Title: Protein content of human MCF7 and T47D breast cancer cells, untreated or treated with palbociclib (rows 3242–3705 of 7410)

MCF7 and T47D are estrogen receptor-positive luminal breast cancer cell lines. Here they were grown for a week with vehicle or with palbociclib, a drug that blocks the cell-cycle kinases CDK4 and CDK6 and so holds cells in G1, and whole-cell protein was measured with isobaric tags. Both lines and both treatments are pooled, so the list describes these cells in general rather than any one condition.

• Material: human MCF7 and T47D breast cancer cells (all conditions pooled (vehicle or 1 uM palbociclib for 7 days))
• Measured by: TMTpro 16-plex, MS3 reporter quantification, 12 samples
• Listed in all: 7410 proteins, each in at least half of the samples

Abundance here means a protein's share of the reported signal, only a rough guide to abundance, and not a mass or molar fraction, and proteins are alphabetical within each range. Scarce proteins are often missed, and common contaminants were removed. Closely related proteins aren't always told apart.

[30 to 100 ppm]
• ABCB6, ATP-binding cassette sub-family B member 6
• ABHD14B, Putative protein-lysine deacylase ABHD14B
• ABI1, Abl interactor 1
• ACBD6, Acyl-CoA-binding domain-containing protein 6
• ACOX3, Peroxisomal acyl-coenzyme A oxidase 3
• ACP1, Low molecular weight phosphotyrosine protein phosphatase
• ACSS2, Acetyl-coenzyme A synthetase, cytoplasmic
• ACTR10, Actin-related protein 10
• ADAM17, Disintegrin and metalloproteinase domain-containing protein 17
• ADCK5, Uncharacterized aarF domain-containing protein kinase 5
• ADRM1, Proteasomal ubiquitin receptor ADRM1
• AFF4, AF4/FMR2 family member 4
• AGRN, Agrin
• ALAD, Delta-aminolevulinic acid dehydratase
• ANAPC7, Anaphase-promoting complex subunit 7
• ANKMY2, Ankyrin repeat and MYND domain-containing protein 2
• ANKRD17, Ankyrin repeat domain-containing protein 17
• ANO6, Anoctamin-6
• AP2S1, AP-2 complex subunit sigma
• AP3S2, AP-3 complex subunit sigma-2
• ARHGEF5, Rho guanine nucleotide exchange factor 5
• ARHGEF7, Rho guanine nucleotide exchange factor 7
• ARID1B, AT-rich interactive domain-containing protein 1B
• ARMH3, Armadillo-like helical domain-containing protein 3
• ARPIN, Arpin
• ARRB1, Beta-arrestin-1
• ATAD3A, ATPase family AAA domain-containing protein 3A
• ATG16L1, Autophagy-related protein 16-1
• ATP2B4, Plasma membrane calcium-transporting ATPase 4
• ATP5F1E, ATP synthase F(1) complex subunit epsilon, mitochondrial
• ATXN7L3B, Ataxin-7-like protein 3B
• B4GALT1, Beta-1,4-galactosyltransferase 1
• BAZ2A, Bromodomain adjacent to zinc finger domain protein 2A
• BCKDHB, 2-oxoisovalerate dehydrogenase subunit beta, mitochondrial
• BCL7A, B-cell CLL/lymphoma 7 protein family member A
• BIRC2, Baculoviral IAP repeat-containing protein 2
• BNIP2, BCL2/adenovirus E1B 19 kDa protein-interacting protein 2
• BPNT2, Golgi-resident adenosine 3',5'-bisphosphate 3'-phosphatase
• BRD2, Bromodomain-containing protein 2
• BRD3, Bromodomain-containing protein 3
• BRF1, Transcription factor IIIB 90 kDa subunit
• BSG, Basigin
• BSPRY, B box and SPRY domain-containing protein
• C11orf54, Ester hydrolase C11orf54
• C12orf57, Protein C10
• C2CD5, C2 domain-containing protein 5
• C3orf38, Uncharacterized protein C3orf38
• CA12, Carbonic anhydrase 12
• CALCOCO2, Calcium-binding and coiled-coil domain-containing protein 2
• CAMSAP1, Calmodulin-regulated spectrin-associated protein 1
• CAMSAP3, Calmodulin-regulated spectrin-associated protein 3
• CANT1, Soluble calcium-activated nucleotidase 1
• CARHSP1, Calcium-regulated heat-stable protein 1
• CASP6, Caspase-6
• CASP7, Caspase-7
• CBR3, Carbonyl reductase [NADPH] 3
• CBSL, Cystathionine beta-synthase-like protein
• CCDC134, Coiled-coil domain-containing protein 134
• CCDC25, Coiled-coil domain-containing protein 25
• CCDC50, Coiled-coil domain-containing protein 50
• CCDC51, Mitochondrial potassium channel
• CCDC9, Coiled-coil domain-containing protein 9
• CD276, CD276 antigen
• CD46, Membrane cofactor protein
• CDC16, Cell division cycle protein 16 homolog
• CDK5RAP2, CDK5 regulatory subunit-associated protein 2
• CDK7, Cyclin-dependent kinase 7
• CEP43, Centrosomal protein 43
• CEP55, Centrosomal protein of 55 kDa
• CERT1, Ceramide transfer protein
• CHCHD4, Mitochondrial intermembrane space import and assembly protein 40
• CHD1L, Chromodomain-helicase-DNA-binding protein 1-like
• CHD6, Chromodomain-helicase-DNA-binding protein 6
• CHD8, Chromodomain-helicase-DNA-binding protein 8
• CHLSN, Protein cholesin
• CHMP3, Charged multivesicular body protein 3
• CHMP6, Charged multivesicular body protein 6
• CISD1, CDGSH iron-sulfur domain-containing protein 1
• CLDN3, Claudin-3
• CLDN4, Claudin-4
• CLP1, Polyribonucleotide 5'-hydroxyl-kinase Clp1
• CNOT11, CCR4-NOT transcription complex subunit 11
• COA7, Cytochrome c oxidase assembly factor 7
• COBLL1, Cordon-bleu protein-like 1
• COMMD3, COMM domain-containing protein 3
• COMMD4, COMM domain-containing protein 4
• COPS8, COP9 signalosome complex subunit 8
• COX14, Cytochrome c oxidase assembly protein COX14
• CROCC, Rootletin
• CSTF2T, Cleavage stimulation factor subunit 2 tau variant
• CTBP1, C-terminal-binding protein 1
• CTDP1, RNA polymerase II subunit A C-terminal domain phosphatase
• CTSC, Dipeptidyl peptidase 1
• CWC15, Spliceosome-associated protein CWC15 homolog
• CXorf38, Uncharacterized protein CXorf38
• CYBC1, Cytochrome b-245 chaperone 1
• DAAM2, Disheveled-associated activator of morphogenesis 2
• DAD1, Dolichyl-diphosphooligosaccharide--protein glycosyltransferase subunit DAD1
• DAG1, Dystroglycan 1
• DAGLB, Diacylglycerol lipase-beta
• DCAF1, DDB1- and CUL4-associated factor 1
• DDI2, Protein DDI1 homolog 2
• DDX50, ATP-dependent RNA helicase DDX50
• DDX52, Probable ATP-dependent RNA helicase DDX52
• DGUOK, Deoxyguanosine kinase, mitochondrial
• DHCR24, Delta(24)-sterol reductase
• DHRS1, Dehydrogenase/reductase SDR family member 1
• DLG3, Disks large homolog 3
• DPF2, Zinc finger protein ubi-d4
• DPYSL4, Dihydropyrimidinase-related protein 4
• DTD1, D-aminoacyl-tRNA deacylase 1
• DTNBP1, Dysbindin
• DYNLL2, Dynein light chain 2, cytoplasmic
• DYNLRB1, Dynein light chain roadblock-type 1
• EEF2K, Eukaryotic elongation factor 2 kinase
• EGLN1, Egl nine homolog 1
• EHMT2, Histone-lysine N-methyltransferase EHMT2
• EIF2B2, Translation initiation factor eIF2B subunit beta
• EIF2B3, Translation initiation factor eIF2B subunit gamma
• EIF4ENIF1, Eukaryotic translation initiation factor 4E transporter
• ELF1, ETS-related transcription factor Elf-1
• ELMO3, Engulfment and cell motility protein 3
• EMC3, ER membrane protein complex subunit 3
• EMC4, ER membrane protein complex subunit 4
• EMG1, Ribosomal RNA small subunit methyltransferase NEP1
• ENDOD1, Endonuclease domain-containing 1 protein
• ENO2, Gamma-enolase
• ENY2, Transcription and mRNA export factor ENY2
• EPB41, Protein 4.1
• ERCC3, General transcription and DNA repair factor IIH helicase/translocase subunit XPB
• ERLEC1, Endoplasmic reticulum lectin 1
• EXOSC3, Exosome complex component RRP40
• FAM120C, Constitutive coactivator of PPAR-gamma-like protein 2
• FAM234A, Protein FAM234A
• FAM98B, Protein FAM98B
• FBXL6, F-box/LRR-repeat protein 6
• FKBP2, Peptidyl-prolyl cis-trans isomerase FKBP2
• FMC1, Protein FMC1 homolog
• FNBP4, Formin-binding protein 4
• FNTA, Protein farnesyltransferase/geranylgeranyltransferase type-1 subunit alpha
• FTO, Alpha-ketoglutarate-dependent dioxygenase FTO
• FZD6, Frizzled-6
• GCDH, Glutaryl-CoA dehydrogenase, mitochondrial
• GDAP2, Ganglioside-induced differentiation-associated protein 2
• GDPD3, Lysophospholipase D GDPD3
• GET4, Golgi to ER traffic protein 4 homolog
• GLT8D1, Glycosyltransferase 8 domain-containing protein 1
• GMEB2, Glucocorticoid modulatory element-binding protein 2
• GMPPB, Mannose-1-phosphate guanylyltransferase catalytic subunit beta
• GNAI2, Guanine nucleotide-binding protein G(i) subunit alpha-2
• GNAI3, Guanine nucleotide-binding protein G(i) subunit alpha-3
• GNAQ, Guanine nucleotide-binding protein G(q) subunit alpha
• GNPNAT1, Glucosamine 6-phosphate N-acetyltransferase
• GOLGA7, Golgin subfamily A member 7
• GOLPH3L, Golgi phosphoprotein 3-like
• GPR107, Protein GPR107
• GRAMD4, GRAM domain-containing protein 4
• GTF3A, Transcription factor IIIA
• GTPBP10, GTP-binding protein 10
• GUK1, Guanylate kinase
• H1-2, Histone H1.2
• H3-3A, Histone H3.3
• HACD2, Very-long-chain (3R)-3-hydroxyacyl-CoA dehydratase 2
• HACL1, 2-hydroxyacyl-CoA lyase 1
• HDAC3, Histone deacetylase 3
• HDAC6, Protein deacetylase HDAC6
• HDDC2, 5'-deoxynucleotidase HDDC2
• HDHD3, Haloacid dehalogenase-like hydrolase domain-containing protein 3
• HOMER3, Homer protein homolog 3
• HPF1, Histone PARylation factor 1
• HS2ST1, Heparan sulfate 2-O-sulfotransferase 1
• IGFBP5, Insulin-like growth factor-binding protein 5
• IKBIP, Inhibitor of nuclear factor kappa-B kinase-interacting protein
• IKBKB, Inhibitor of nuclear factor kappa-B kinase subunit beta
• INTS8, Integrator complex subunit 8
• ITCH, E3 ubiquitin-protein ligase Itchy homolog
• ITGB5, Integrin beta-5
• IWS1, Protein IWS1 homolog
• KANK2, KN motif and ankyrin repeat domain-containing protein 2
• KAT7, Histone acetyltransferase KAT7
• KAT8, Histone acetyltransferase KAT8
• KDM5B, Lysine-specific demethylase 5B
• KGD4, Alpha-ketoglutarate dehydrogenase component 4
• KIAA1191, Putative monooxygenase p33MONOX
• KIDINS220, Kinase D-interacting substrate of 220 kDa
• KIF14, Kinesin-like protein KIF14
• KIF15, Kinesin-like protein KIF15
• KIF22, Kinesin-like protein KIF22
• KIN, DNA/RNA-binding protein KIN17
• KLC4, Kinesin light chain 4
• KRI1, Protein KRI1 homolog
• L1CAM, Neural cell adhesion molecule L1
• LANCL1, Glutathione S-transferase LANCL1
• LANCL2, LanC-like protein 2
• LBR, Delta(14)-sterol reductase LBR
• LMBRD2, G-protein coupled receptor-associated protein LMBRD2
• LRRC40, Leucine-rich repeat-containing protein 40
• LSM4, U6 snRNA-associated Sm-like protein LSm4
• LSR, Lipolysis-stimulated lipoprotein receptor
• MAGI3, Membrane-associated guanylate kinase, WW and PDZ domain-containing protein 3
• MAOA, Amine oxidase [flavin-containing] A
• MAP7D1, MAP7 domain-containing protein 1
• MAX, Protein max
• MCEE, Methylmalonyl-CoA epimerase, mitochondrial
• MED14, Mediator of RNA polymerase II transcription subunit 14
• MFN2, Mitofusin-2
• MGA, MAX gene-associated protein
• MGAT2, Alpha-1,6-mannosyl-glycoprotein 2-beta-N-acetylglucosaminyltransferase
• MGAT5, Alpha-1,6-mannosylglycoprotein 6-beta-N-acetylglucosaminyltransferase A
• MGST1, Microsomal glutathione S-transferase 1
• MICALL2, MICAL-like protein 2
• MICOS13, MICOS complex subunit MIC13
• MICU1, Calcium uptake protein 1, mitochondrial
• MIF, Macrophage migration inhibitory factor
• MOB4, MOB-like protein phocein
• MPG, DNA-3-methyladenine glycosylase
• MRM3, rRNA methyltransferase 3, mitochondrial
• MROH1, Maestro heat-like repeat-containing protein family member 1
• MRPL13, Large ribosomal subunit protein uL13m
• MRPL14, Large ribosomal subunit protein uL14m
• MRPL49, Large ribosomal subunit protein mL49
• MRPS18B, Small ribosomal subunit protein mS40
• MRPS30, Large ribosomal subunit protein mL65
• MRPS33, Small ribosomal subunit protein mS33
• MRPS34, Small ribosomal subunit protein mS34
• MSRA, Mitochondrial peptide methionine sulfoxide reductase
• MTG1, Mitochondrial ribosome-associated GTPase 1
• MTIF2, Translation initiation factor IF-2, mitochondrial
• MTMR6, Phosphatidylinositol-3,5-bisphosphate 3-phosphatase MTMR6
• MTSS2, Protein MTSS 2
• MYO1E, Unconventional myosin-Ie
• MYO9B, Unconventional myosin-IXb
• NACC1, Nucleus accumbens-associated protein 1
• NAGA, Alpha-N-acetylgalactosaminidase
• NAXD, ATP-dependent (S)-NAD(P)H-hydrate dehydratase
• NBDY, Negative regulator of P-body association
• NBEAL1, Neurobeachin-like protein 1
• NCAPG2, Condensin-2 complex subunit G2
• NDC80, Kinetochore protein NDC80 homolog
• NDRG1, Protein NDRG1
• NDRG2, Protein NDRG2
• NDUFA13, NADH dehydrogenase [ubiquinone] 1 alpha subcomplex subunit 13
• NDUFAB1, Acyl carrier protein, mitochondrial
• NDUFB6, NADH dehydrogenase [ubiquinone] 1 beta subcomplex subunit 6
• NDUFB9, NADH dehydrogenase [ubiquinone] 1 beta subcomplex subunit 9
• NDUFC1, NADH dehydrogenase [ubiquinone] 1 subunit C1, mitochondrial
• NDUFS2, NADH dehydrogenase [ubiquinone] iron-sulfur protein 2, mitochondrial
• NECTIN2, Nectin-2
• NEDD4, E3 ubiquitin-protein ligase NEDD4
• NEDD4L, E3 ubiquitin-protein ligase NEDD4-like
• NENF, Neudesin
• NFIC, Nuclear factor 1 C-type
• NFXL1, NF-X1-type zinc finger protein NFXL1
• NFYB, Nuclear transcription factor Y subunit beta
• NIPSNAP1, Protein NipSnap homolog 1
• NME2, Nucleoside diphosphate kinase B
• NOC4L, Nucleolar complex protein 4 homolog
• NTMT1, N-terminal Xaa-Pro-Lys N-methyltransferase 1
• NUBP1, Cytosolic Fe-S cluster assembly factor NUBP1
• NUBP2, Cytosolic Fe-S cluster assembly factor NUBP2
• NUBPL, Iron-sulfur cluster transfer protein NUBPL
• NUP85, Nuclear pore complex protein Nup85
• OSBPL9, Oxysterol-binding protein-related protein 9
• OSTC, Oligosaccharyltransferase complex subunit OSTC
• OXCT1, Succinyl-CoA:3-ketoacid coenzyme A transferase 1, mitochondrial
• PALS2, Protein PALS2
• PARVA, Alpha-parvin
• PDE12, 2',5'-phosphodiesterase 12
• PEPD, Xaa-Pro dipeptidase
• PEX1, Peroxisomal ATPase PEX1
• PGM2L1, Glucose 1,6-bisphosphate synthase
• PGRMC1, Membrane-associated progesterone receptor component 1
• PHKG2, Phosphorylase b kinase gamma catalytic chain, liver/testis isoform
• PI4KB, Phosphatidylinositol 4-kinase beta
• PIK3CB, Phosphatidylinositol 4,5-bisphosphate 3-kinase catalytic subunit beta isoform
• PIK3R1, Phosphatidylinositol 3-kinase regulatory subunit alpha
• PITPNC1, Cytoplasmic phosphatidylinositol transfer protein 1
• PKIB, cAMP-dependent protein kinase inhibitor beta
• PKP2, Plakophilin-2
• PLCB4, 1-phosphatidylinositol 4,5-bisphosphate phosphodiesterase beta-4
• PLCD3, 1-phosphatidylinositol 4,5-bisphosphate phosphodiesterase delta-3
• PLOD1, Procollagen-lysine,2-oxoglutarate 5-dioxygenase 1
• PMVK, Phosphomevalonate kinase
• PNISR, Arginine/serine-rich protein PNISR
• PNPO, Pyridoxine-5'-phosphate oxidase
• POLR1G, DNA-directed RNA polymerase I subunit RPA34
• POLR3C, DNA-directed RNA polymerase III subunit RPC3
• POM121C, Nuclear envelope pore membrane protein POM 121C
• PPFIA3, Liprin-alpha-3
• PPIL2, RING-type E3 ubiquitin-protein ligase PPIL2
• PPIL4, Peptidyl-prolyl cis-trans isomerase-like 4
• PPM1D, Protein phosphatase 1D
• PPM1H, Protein phosphatase 1H
• PPOX, Protoporphyrinogen oxidase
• PPP2CA, Serine/threonine-protein phosphatase 2A catalytic subunit alpha isoform
• PPP2R1B, Serine/threonine-protein phosphatase 2A 65 kDa regulatory subunit A beta isoform
• PRAF2, PRA1 family protein 2
• PRCP, Lysosomal Pro-X carboxypeptidase
• PRKCI, Protein kinase C iota type
• PRKCZ, Protein kinase C zeta type
• PRKRIP1, PRKR-interacting protein 1
• PRPF39, Pre-mRNA-processing factor 39
• PRPS1, Ribose-phosphate pyrophosphokinase 1
• PRPSAP2, Phosphoribosyl pyrophosphate synthase-associated protein 2
• PRUNE1, Exopolyphosphatase PRUNE1
• PSMF1, Proteasome inhibitor PI31 subunit
• PSMG3, Proteasome assembly chaperone 3
• PTAR1, Protein prenyltransferase alpha subunit repeat-containing protein 1
• PTCD1, Pentatricopeptide repeat-containing protein 1, mitochondrial
• PTRH1, Peptidyl-tRNA hydrolase
• QRICH1, Transcriptional regulator QRICH1
• QRSL1, Glutamyl-tRNA(Gln) amidotransferase subunit A, mitochondrial
• RAB19, Ras-related protein Rab-19
• RABL2B, Rab-like protein 2B
• RBPJ, Recombining binding protein suppressor of hairless
• RCL1, RNA 3'-terminal phosphate cyclase-like protein
• RDH11, Retinol dehydrogenase 11
• RDH13, Retinol dehydrogenase 13
• RDH14, Retinol dehydrogenase 14
• REEP3, Receptor expression-enhancing protein 3
• RELL1, RELT-like protein 1
• RFC3, Replication factor C subunit 3
• RHOT1, Mitochondrial Rho GTPase 1
• RIC8A, Chaperone Ric-8A
• RIMOC1, RAB7A-interacting MON1-CCZ1 complex subunit 1
• RIPK2, Receptor-interacting serine/threonine-protein kinase 2
• RLIG1, RNA ligase 1
• RNASEH2B, Ribonuclease H2 subunit B
• RNF14, E3 ubiquitin-protein ligase RNF14
• RP2, Protein XRP2
• RPL36A, Large ribosomal subunit protein eL42
• RPL7L1, Ribosomal protein uL30-like
• RRAS, Ras-related protein R-Ras
• RTN4IP1, NAD(P)H oxidoreductase RTN4IP1, mitochondrial
• SAP30BP, SAP30-binding protein
• SBF1, Myotubularin-related protein 5
• SCAI, Protein SCAI
• SCFD2, Sec1 family domain-containing protein 2
• SDHAF2, Succinate dehydrogenase assembly factor 2, mitochondrial
• SDHAF4, Succinate dehydrogenase assembly factor 4, mitochondrial
• SDHC, Succinate dehydrogenase cytochrome b560 subunit, mitochondrial
• SEC24B, Protein transport protein Sec24B
• SELENOS, Selenoprotein S
• SERPINA3, Alpha-1-antichymotrypsin
• SF3B5, Splicing factor 3B subunit 5
• SFXN4, Sideroflexin-4
• SGPP1, Sphingosine-1-phosphate phosphatase 1
• SGSH, N-sulphoglucosamine sulphohydrolase
• SIPA1L1, Signal-induced proliferation-associated 1-like protein 1
• SIPA1L3, Signal-induced proliferation-associated 1-like protein 3
• SIRT5, NAD-dependent protein deacylase sirtuin-5, mitochondrial
• SLC12A9, Solute carrier family 12 member 9
• SLC25A4, ADP/ATP translocase 1
• SLC25A46, Mitochondrial outer membrane protein SLC25A46
• SLC25A6, ADP/ATP translocase 3
• SLC39A6, Zinc transporter ZIP6
• SLC7A1, High affinity cationic amino acid transporter 1
• SLC9A1, Sodium/hydrogen exchanger 1
• SMAP1, Stromal membrane-associated protein 1
• SMARCA1, SWI/SNF-related matrix-associated actin-dependent regulator of chromatin subfamily A member 1
• SMG7, Nonsense-mediated mRNA decay factor SMG7
• SMYD2, N-lysine methyltransferase SMYD2
• SNF8, Vacuolar-sorting protein SNF8
• SNRNP27, U4/U6.U5 small nuclear ribonucleoprotein 27 kDa protein
• SNRPB2, U2 small nuclear ribonucleoprotein B''
• SNRPD3, Small nuclear ribonucleoprotein Sm D3
• SNRPG, Small nuclear ribonucleoprotein G
• SNX12, Sorting nexin-12
• SNX4, Sorting nexin-4
• SNX8, Sorting nexin-8
• SNX9, Sorting nexin-9
• SP1, Transcription factor Sp1
• SPATS2, Spermatogenesis-associated serine-rich protein 2
• SPCS3, Signal peptidase complex subunit 3
• SPINT1, Kunitz-type protease inhibitor 1
• SPINT2, Kunitz-type protease inhibitor 2
• SPRYD7, SPRY domain-containing protein 7
• SQLE, Squalene monooxygenase
• SRSF2, Serine/arginine-rich splicing factor 2
• SSR3, Translocon-associated protein subunit gamma
• STAT5B, Signal transducer and activator of transcription 5B
• STK3, Serine/threonine-protein kinase 3
• STK39, STE20/SPS1-related proline-alanine-rich protein kinase
• STRIP1, Striatin-interacting protein 1
• STX18, Syntaxin-18
• STX3, Syntaxin-3
• STXBP1, Syntaxin-binding protein 1
• SULT2B1, Sulfotransferase 2B1
• SUMO3, Small ubiquitin-related modifier 3
• SURF2, Surfeit locus protein 2
• SYNGR2, Synaptogyrin-2
• SYNJ2, Synaptojanin-2
• TAF4, Transcription initiation factor TFIID subunit 4
• TAF6, Transcription initiation factor TFIID subunit 6
• TAMM41, Phosphatidate cytidylyltransferase, mitochondrial
• TANC1, Protein TANC1
• TAOK2, Serine/threonine-protein kinase TAO2
• TAP1, Antigen peptide transporter 1
• TCF20, Transcription factor 20
• TDRD7, Tudor domain-containing protein 7
• TERF2, Telomeric repeat-binding factor 2
• TERF2IP, Telomeric repeat-binding factor 2-interacting protein 1
• TFB2M, Dimethyladenosine transferase 2, mitochondrial
• THG1L, Probable tRNA(His) guanylyltransferase
• THOC7, THO complex subunit 7
• TIA1, Cytotoxic granule associated RNA binding protein TIA1
• TIMELESS, Protein timeless homolog
• TIMM8A, Mitochondrial import inner membrane translocase subunit Tim8 A
• TIMM9, Mitochondrial import inner membrane translocase subunit Tim9
• TMED5, Transmembrane emp24 domain-containing protein 5
• TMED8, Protein TMED8
• TMEM126A, Transmembrane protein 126A
• TMEM63A, Mechanosensitive cation channel TMEM63A
• TMLHE, Trimethyllysine dioxygenase, mitochondrial
• TOLLIP, Toll-interacting protein
• TP53I11, Tumor protein p53-inducible protein 11
• TPM3, Tropomyosin alpha-3 chain
• TPX2, Targeting protein for Xklp2
• TRA2A, Transformer-2 protein homolog alpha
• TRIAP1, TP53-regulated inhibitor of apoptosis 1
• TRIM27, Zinc finger protein RFP
• TRIOBP, TRIO and F-actin-binding protein
• TRIP13, Pachytene checkpoint protein 2 homolog
• TRMT6, tRNA (adenine(58)-N(1))-methyltransferase non-catalytic subunit TRM6
• TRPT1, tRNA 2'-phosphotransferase 1
• TSC2, Tuberin
• TSPAN15, Tetraspanin-15
• TSPAN6, Tetraspanin-6
• TTC4, Tetratricopeptide repeat protein 4
• TUBB6, Tubulin beta-6 chain
• TUBGCP3, Gamma-tubulin complex component 3
• TXNL4A, Thioredoxin-like protein 4A
• UBA5, Ubiquitin-like modifier-activating enzyme 5
• UBE2H, Ubiquitin-conjugating enzyme E2 H
• UBE2T, Ubiquitin-conjugating enzyme E2 T
• UBL5, Ubiquitin-like protein 5
• UBR1, E3 ubiquitin-protein ligase UBR1
• UFSP2, Ufm1-specific protease 2
• UNK, RING finger protein unkempt homolog
• UQCC6, Ubiquinol-cytochrome c reductase complex assembly factor 6
• USP3, Ubiquitin carboxyl-terminal hydrolase 3
• USP30, Ubiquitin carboxyl-terminal hydrolase 30
• USP36, Ubiquitin carboxyl-terminal hydrolase 36
• VAMP7, Vesicle-associated membrane protein 7
• VCX3A, Variable charge X-linked protein 3
• VGF, Neurosecretory protein VGF
• VKORC1L1, Vitamin K epoxide reductase complex subunit 1-like protein 1
• VMA21, Vacuolar ATPase assembly integral membrane protein VMA21
• VTI1A, Vesicle transport through interaction with t-SNAREs homolog 1A
• WBP2, WW domain-binding protein 2
• WDFY1, WD repeat and FYVE domain-containing protein 1
• WDR37, WD repeat-containing protein 37
• WIPF2, WAS/WASL-interacting protein family member 2
• WIZ, Protein Wiz
• XXYLT1, Xyloside xylosyltransferase 1
• ZBTB8OS, Protein archease
• ZDHHC13, Palmitoyltransferase ZDHHC13
• ZFPL1, Zinc finger protein-like 1
• ZFYVE1, Zinc finger FYVE domain-containing protein 1
• ZMAT2, Zinc finger matrin-type protein 2
• ZNF207, BUB3-interacting and GLEBS motif-containing protein ZNF207
• ZNF330, Zinc finger protein 330
• ZNF687, Zinc finger protein 687
• ZNRD2, Protein ZNRD2